APZ42_014756 (Regulatory particle triple-A ATPase 6-related protein) in Daphnia magna

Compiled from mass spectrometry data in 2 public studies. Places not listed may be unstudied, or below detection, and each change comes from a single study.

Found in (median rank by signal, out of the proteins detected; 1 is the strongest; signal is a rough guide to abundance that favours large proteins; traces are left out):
gut	rank 700 of 5000 (1 study)
whole body	rank 980 of 4400 (1 study)
whole organism	rank 970 of 2300 (1 study)